Title: Arabidopsis thaliana MLP28 – MLP-like protein 28 [Q9SSK9]

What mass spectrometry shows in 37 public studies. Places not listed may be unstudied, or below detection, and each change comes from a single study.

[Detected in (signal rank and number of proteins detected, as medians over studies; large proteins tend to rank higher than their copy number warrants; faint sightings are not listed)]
  seedling; #820 of 3900 (16 studies, middle half 570 to 1100)
  root; #1500 of 5500 (2 studies, 330 to 2700)
  shoot; #1600 of 4400 (5 studies, 620 to 2500)
  leaf; #1400 of 2900 (4 studies, 440 to 2300)
  rosette; #1500 of 2500 (3 studies, 460 to 3800)
  whole plant; #2100 of 4600 (4 studies, 1000 to 3600)

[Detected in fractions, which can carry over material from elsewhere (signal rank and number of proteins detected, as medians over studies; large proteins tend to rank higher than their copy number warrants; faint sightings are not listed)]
  cotyledon, soluble fraction; #120 of 1800 (1 study)
  hypocotyl, cytosol; #250 of 2900 (1 study)
  hypocotyl, membranes; #200 of 910 (1 study)
  seed, monosomes; #650 of 5900 (1 study)
  seed, polysomes; #1100 of 6400 (1 study)

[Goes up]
  90 min twilight vs 0 min twilight in wild type, in rosettes of Arabidopsis thaliana Col-0 plants grown in 12 h light/12 h dark: 1.9× (n=4)
  48 h vs 26 h after imbibition, in seeds of Arabidopsis thaliana Col-0: 10× (n=3)
  72 h vs 48 h after imbibition, in seeds of Arabidopsis thaliana Col-0: 2.3× (n=3)
  imbibed (48 h) vs after-ripened seeds, monosomal fraction, in seeds of Arabidopsis thaliana accession Col-0: 3.6× (n=3)
  Cvi-0 vs Col-0, freshly harvested seeds, monosomal fraction, in seeds of Arabidopsis thaliana accession Cvi-0 vs seeds of Arabidopsis thaliana accession Col-0: 22× (n=3)
  Cvi-0 vs Col-0, imbibed seeds, monosomal fraction, in seeds of Arabidopsis thaliana accession Cvi-0 vs seeds of Arabidopsis thaliana accession Col-0: 2.8× (n=3)
  bpg2 mutant with heterozygous uS10c deletion vs wild type, in 3-day-old Arabidopsis thaliana seedlings: 1.9× (n=3)
  lincomycin vs untreated, in Col-0, in 6-day-old Arabidopsis thaliana Col-0 seedlings: 3.6× (n=3)
  lincomycin vs untreated, in gun1-102 mutant, in 6-day-old Arabidopsis thaliana gun1-102 mutant seedlings: 2.7× (n=3)

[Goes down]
  ciaf1-1 mutant vs wild type Col-0, in leaves of mature rosette of Arabidopsis thaliana: 1.4× (n=2)
  Cvi-0 vs Col-0, imbibed seeds, polysomal fraction, in seeds of Arabidopsis thaliana accession Cvi-0 vs seeds of Arabidopsis thaliana accession Col-0: 4.2× (n=3)
  nitrogen starvation vs control with nitrogen, in atg7 knockout, in Arabidopsis thaliana plants: 1.7× (n=4)
  nitrogen starvation vs control with nitrogen, in atg8 nine-gene mutant, in Arabidopsis thaliana plants: 1.6× (n=4)

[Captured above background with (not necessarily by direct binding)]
  VRN1-FLAG line #37 IP vs IP in wild type without the transgene, in anti-FLAG immunoprecipitates from crosslinked nuclei of Arabidopsis thaliana seedlings: 5.3× (n=2)